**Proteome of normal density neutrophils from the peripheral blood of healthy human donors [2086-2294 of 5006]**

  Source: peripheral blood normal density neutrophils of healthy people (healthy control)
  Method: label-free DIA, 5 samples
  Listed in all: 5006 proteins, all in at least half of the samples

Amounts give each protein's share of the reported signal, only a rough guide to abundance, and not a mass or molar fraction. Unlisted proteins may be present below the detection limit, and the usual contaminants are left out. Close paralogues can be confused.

| gene | name | share (ppm) |
| --- | --- | --- |
| NHLRC3 | NHL repeat-containing protein 3 | 26 |
| EDC4 | Enhancer of mRNA-decapping protein 4 | 26 |
| BAG6 | Large proline-rich protein BAG6 | 26 |
| RTRAF | RNA transcription, translation and transport factor protein | 25 |
| MACF1 | Microtubule-actin cross-linking factor 1, isoforms 1/2/3/4/5 | 25 |
| ASMTL | Probable bifunctional dTTP/UTP pyrophosphatase/methyltransferase protein | 25 |
| MESD | LRP chaperone MESD | 25 |
| RPL27 | Large ribosomal subunit protein eL27 | 25 |
| CPSF7 | Cleavage and polyadenylation specificity factor subunit 7 | 25 |
| NIPBL | Nipped-B-like protein | 25 |
| BABAM2 | BRISC and BRCA1-A complex member 2 | 25 |
| VPS25 | Vacuolar protein-sorting-associated protein 25 | 25 |
| PIK3C3 | Phosphatidylinositol 3-kinase catalytic subunit type 3 | 25 |
| ADA | Adenosine deaminase | 25 |
| RHOT2 | Mitochondrial Rho GTPase 2 | 25 |
| DHCR7 | 7-dehydrocholesterol reductase | 25 |
| VBP1 | Prefoldin subunit 3 | 25 |
| RAB4A | Ras-related protein Rab-4A | 25 |
| SPAG9 | C-Jun-amino-terminal kinase-interacting protein 4 | 25 |
| COPS3 | COP9 signalosome complex subunit 3 | 25 |
| PSMB10 | Proteasome subunit beta type-10 | 25 |
| TRAPPC8 | Trafficking protein particle complex subunit 8 | 25 |
| CAPN2 | Calpain-2 catalytic subunit | 25 |
| JAK2 | Tyrosine-protein kinase JAK2 | 25 |
| EIF4G3 | Eukaryotic translation initiation factor 4 gamma 3 | 25 |
| ELMOD2 | ELMO domain-containing protein 2 | 25 |
| PSMD14 | 26S proteasome non-ATPase regulatory subunit 14 | 25 |
| TDRD7 | Tudor domain-containing protein 7 | 25 |
| ENPP4 | Bis(5'-adenosyl)-triphosphatase ENPP4 | 25 |
| SMU1 | WD40 repeat-containing protein SMU1 | 25 |
| COPE | Coatomer subunit epsilon | 25 |
| UBA5 | Ubiquitin-like modifier-activating enzyme 5 | 25 |
| AIMP2 | Aminoacyl tRNA synthase complex-interacting multifunctional protein 2 | 25 |
| CD14 | Monocyte differentiation antigen CD14 | 25 |
| GBF1 | Golgi-specific brefeldin A-resistance guanine nucleotide exchange factor 1 | 25 |
| LACTB | Serine beta-lactamase-like protein LACTB, mitochondrial | 25 |
| RNF31 | E3 ubiquitin-protein ligase RNF31 | 25 |
| KDM3B | Lysine-specific demethylase 3B | 25 |
| ARHGAP26 | Rho GTPase-activating protein 26 | 25 |
| TP53I11 | Tumor protein p53-inducible protein 11 | 25 |
| SMARCE1 | SWI/SNF-related matrix-associated actin-dependent regulator of chromatin subfamily E member 1 | 25 |
| UPP1 | Uridine phosphorylase 1 | 25 |
| DENR | Density-regulated protein | 25 |
| CDK5RAP3 | CDK5 regulatory subunit-associated protein 3 | 25 |
| HPCAL1 | Hippocalcin-like protein 1 | 25 |
| LONP1 | Lon protease homolog, mitochondrial | 24 |
| THOP1 | Thimet oligopeptidase | 24 |
| IL1RN | Interleukin-1 receptor antagonist protein | 24 |
| CBX1 | Chromobox protein homolog 1 | 24 |
| NFE2 | Transcription factor NF-E2 45 kDa subunit | 24 |
| PBXIP1 | Pre-B-cell leukemia transcription factor-interacting protein 1 | 24 |
| RNF40 | E3 ubiquitin-protein ligase BRE1B | 24 |
| OSBPL9 | Oxysterol-binding protein-related protein 9 | 24 |
| GMDS | GDP-mannose 4,6 dehydratase | 24 |
| EHBP1L1 | EH domain-binding protein 1-like protein 1 | 24 |
| U2SURP | U2 snRNP-associated SURP motif-containing protein | 24 |
| SRGN | Serglycin | 24 |
| VKORC1 | Vitamin K epoxide reductase complex subunit 1 | 24 |
| ARRB1 | Beta-arrestin-1 | 24 |
| TBL2 | Transducin beta-like protein 2 | 24 |
| TRNT1 | CCA tRNA nucleotidyltransferase 1, mitochondrial | 24 |
| SRPRA | Signal recognition particle receptor subunit alpha | 24 |
| PRKD2 | Serine/threonine-protein kinase D2 | 24 |
| HDGFL2 | Hepatoma-derived growth factor-related protein 2 | 24 |
| TMC8 | Transmembrane channel-like protein 8 | 24 |
| HBS1L | HBS1-like protein | 24 |
| MBNL1 | Muscleblind-like protein 1 | 24 |
| SAMD9L | Sterile alpha motif domain-containing protein 9-like | 24 |
| CHID1 | Chitinase domain-containing protein 1 | 24 |
| EIF4A2 | Eukaryotic initiation factor 4A-II | 24 |
| CHCHD3 | MICOS complex subunit MIC19 | 24 |
| PCYOX1L | Prenylcysteine oxidase 1-like | 24 |
| FHL3 | Four and a half LIM domains protein 3 | 24 |
| UBE2O | (E3-independent) E2 ubiquitin-conjugating enzyme | 24 |
| SYTL5 | Synaptotagmin-like protein 5 | 24 |
| CDK2 | Cyclin-dependent kinase 2 | 24 |
| FBXO6 | F-box only protein 6 | 23 |
| GGA3 | ADP-ribosylation factor-binding protein GGA3 | 23 |
| IFIT1 | Antiviral innate immune response effector IFIT1 | 23 |
| DOK1 | Docking protein 1 | 23 |
| TUBB2A/TUBB2B | Tubulin beta-2A chain | 23 |
| PSME4 | Proteasome activator complex subunit 4 | 23 |
| JPT1 | Jupiter microtubule associated homolog 1 | 23 |
| STX11 | Syntaxin-11 | 23 |
| LSM3 | U6 snRNA-associated Sm-like protein LSm3 | 23 |
| HEATR5B | HEAT repeat-containing protein 5B | 23 |
| PNKP | Bifunctional polynucleotide phosphatase/kinase | 23 |
| IGHA1 | Immunoglobulin heavy constant alpha 1 | 23 |
| RPA2 | Replication protein A 32 kDa subunit | 23 |
| CD82 | CD82 antigen | 23 |
| HMOX2 | Heme oxygenase 2 | 23 |
| MAPRE3 | Microtubule-associated protein RP/EB family member 3 | 23 |
| PPME1 | Protein phosphatase methylesterase 1 | 23 |
| ABHD16A | Phosphatidylserine lipase ABHD16A | 23 |
| MAP3K2 | Mitogen-activated protein kinase kinase kinase 2 | 23 |
| RALA | Ras-related protein Ral-A | 23 |
| UBXN1 | UBX domain-containing protein 1 | 23 |
| ITGA5 | Integrin alpha-5 | 23 |
| AAK1 | AP2-associated protein kinase 1 | 23 |
| CLASP2 | CLIP-associating protein 2 | 23 |
| ITGB1 | Integrin beta-1 | 23 |
| ZFYVE16 | Zinc finger FYVE domain-containing protein 16 | 23 |
| EIF3G | Eukaryotic translation initiation factor 3 subunit G | 23 |
| TBC1D2 | TBC1 domain family member 2A | 23 |
| WASF2 | Actin-binding protein WASF2 | 23 |
| SCFD1 | Sec1 family domain-containing protein 1 | 23 |
| CREBBP | CREB-binding protein | 23 |
| DENND4B | DENN domain-containing protein 4B | 23 |
| TRAPPC3 | Trafficking protein particle complex subunit 3 | 23 |
| NBAS | NBAS subunit of NRZ tethering complex | 23 |
| CUTC | Copper homeostasis protein cutC homolog | 23 |
| CXCR1 | C-X-C chemokine receptor type 1 | 23 |
| NMNAT1 | Nicotinamide/nicotinic acid mononucleotide adenylyltransferase 1 | 23 |
| HNRNPDL | Heterogeneous nuclear ribonucleoprotein D-like | 23 |
| SNAPIN | SNARE-associated protein Snapin | 23 |
| QNG1 | Queuosine 5'-phosphate N-glycosylase/hydrolase | 23 |
| SLC44A1 | Choline transporter-like protein 1 | 23 |
| LILRA2 | Leukocyte immunoglobulin-like receptor subfamily A member 2 | 23 |
| LPCAT1 | Lysophosphatidylcholine acyltransferase 1 | 23 |
| SLC17A5 | Sialin | 23 |
| TBC1D9B | TBC1 domain family member 9B | 23 |
| MAGT1 | Dolichyl-diphosphooligosaccharide--protein glycosyltransferase subunit MAGT1 | 23 |
| TXNDC12 | Thioredoxin domain-containing protein 12 | 23 |
| LAMTOR4 | Ragulator complex protein LAMTOR4 | 22 |
| PARP14 | Protein mono-ADP-ribosyltransferase PARP14 | 22 |
| SEC61A1 | Protein transport protein Sec61 subunit alpha isoform 1 | 22 |
| ERBIN | Erbin | 22 |
| MAPK9 | Mitogen-activated protein kinase 9 | 22 |
| RAE1 | mRNA export factor RAE1 | 22 |
| PCTP | Phosphatidylcholine transfer protein | 22 |
| UBTF | Nucleolar transcription factor 1 | 22 |
| RPL28 | Large ribosomal subunit protein eL28 | 22 |
| IDUA | Alpha-L-iduronidase | 22 |
| PECR | Peroxisomal trans-2-enoyl-CoA reductase | 22 |
| CANT1 | Soluble calcium-activated nucleotidase 1 | 22 |
| TNIP1 | TNFAIP3-interacting protein 1 | 22 |
| CD74 | HLA class II histocompatibility antigen gamma chain | 22 |
| DCK | Deoxycytidine kinase | 22 |
| CYSTM1 | Cysteine-rich and transmembrane domain-containing protein 1 | 22 |
| TTR | Transthyretin | 22 |
| OSBPL1A | Oxysterol-binding protein-related protein 1 | 22 |
| ACTR10 | Actin-related protein 10 | 22 |
| RPS24 | Small ribosomal subunit protein eS24 | 22 |
| SLC25A12 | Electrogenic aspartate/glutamate antiporter SLC25A12, mitochondrial | 22 |
| PPP6R3 | Serine/threonine-protein phosphatase 6 regulatory subunit 3 | 22 |
| GOLGA3 | Golgin subfamily A member 3 | 22 |
| NECAP1 | Adaptin ear-binding coat-associated protein 1 | 22 |
| U2AF1 | Splicing factor U2AF 35 kDa subunit | 22 |
| MTCH2 | Mitochondrial carrier homolog 2 | 22 |
| TPMT | Thiopurine S-methyltransferase | 22 |
| WDFY3 | WD repeat and FYVE domain-containing protein 3 | 22 |
| UFC1 | Ubiquitin-fold modifier-conjugating enzyme 1 | 22 |
| RPL32 | Large ribosomal subunit protein eL32 | 22 |
| MTREX | Exosome RNA helicase MTR4 | 22 |
| TECPR2 | Tectonin beta-propeller repeat-containing protein 2 | 22 |
| CRYL1 | Lambda-crystallin homolog | 22 |
| TRAPPC10 | Trafficking protein particle complex subunit 10 | 22 |
| TAF15 | TATA-binding protein-associated factor 2N | 22 |
| INPPL1 | Phosphatidylinositol 3,4,5-trisphosphate 5-phosphatase 2 | 22 |
| SPN | Leukosialin | 22 |
| ASH2L | Set1/Ash2 histone methyltransferase complex subunit ASH2 | 22 |
| PRUNE2 | Protein prune homolog 2 | 22 |
| MPDU1 | Mannose-P-dolichol utilization defect 1 protein | 22 |
| PSMD10 | 26S proteasome non-ATPase regulatory subunit 10 | 22 |
| SNAP23 | Synaptosomal-associated protein 23 | 22 |
| RB1 | Retinoblastoma-associated protein | 22 |
| ITCH | E3 ubiquitin-protein ligase Itchy homolog | 22 |
| ARID3A | AT-rich interactive domain-containing protein 3A | 22 |
| CIB1 | Calcium and integrin-binding protein 1 | 22 |
| CTBP2 | C-terminal-binding protein 2 | 22 |
| ACBD3 | Golgi resident protein GCP60 | 22 |
| LRRC59 | Leucine-rich repeat-containing protein 59 | 22 |
| PIK3R4 | Phosphoinositide 3-kinase regulatory subunit 4 | 22 |
| N4BP1 | NEDD4-binding protein 1 | 22 |
| PAPSS2 | Bifunctional 3'-phosphoadenosine 5'-phosphosulfate synthase 2 | 22 |
| TRIP11 | Thyroid receptor-interacting protein 11 | 22 |
| PARP10 | Protein mono-ADP-ribosyltransferase PARP10 | 22 |
| ALG5 | Dolichyl-phosphate beta-glucosyltransferase | 22 |
| PFKP | ATP-dependent 6-phosphofructokinase, platelet type | 21 |
| ARHGAP17 | Rho GTPase-activating protein 17 | 21 |
| AQR | RNA helicase aquarius | 21 |
| GALT | Galactose-1-phosphate uridylyltransferase | 21 |
| AGK | Acylglycerol kinase, mitochondrial | 21 |
| HIP1R | Huntingtin-interacting protein 1-related protein | 21 |
| CUL4A | Cullin-4A | 21 |
| PGRMC2 | Membrane-associated progesterone receptor component 2 | 21 |
| AMDHD2 | N-acetylglucosamine-6-phosphate deacetylase | 21 |
| PSMB5 | Proteasome subunit beta type-5 | 21 |
| NPEPL1 | Probable aminopeptidase NPEPL1 | 21 |
| TRANK1 | TPR and ankyrin repeat-containing protein 1 | 21 |
| ARSB | Arylsulfatase B | 21 |
| TRAPPC5 | Trafficking protein particle complex subunit 5 | 21 |
| PLEKHF2 | Pleckstrin homology domain-containing family F member 2 | 21 |
| PIP4K2B | Phosphatidylinositol 5-phosphate 4-kinase type-2 beta | 21 |
| NUP88 | Nuclear pore complex protein Nup88 | 21 |
| PIN4 | Peptidyl-prolyl cis-trans isomerase NIMA-interacting 4 | 21 |
| BDH1 | D-beta-hydroxybutyrate dehydrogenase, mitochondrial | 21 |
| IQSEC1 | IQ motif and SEC7 domain-containing protein 1 | 21 |
| SAFB2 | Scaffold attachment factor B2 | 21 |
| NDRG1 | Protein NDRG1 | 21 |
| NUTF2 | Nuclear transport factor 2 | 21 |
| DNAJC7 | DnaJ homolog subfamily C member 7 | 21 |
| KPNA4 | Importin subunit alpha-3 | 21 |
| NDUFS3 | NADH dehydrogenase [ubiquinone] iron-sulfur protein 3, mitochondrial | 21 |
| PTGR1 | Prostaglandin reductase 1 | 21 |
| CBX5 | Chromobox protein homolog 5 | 21 |
| PPIL1 | Peptidyl-prolyl cis-trans isomerase-like 1 | 21 |
| CD58 | Lymphocyte function-associated antigen 3 | 21 |
| BZW2 | eIF5-mimic protein 1 | 21 |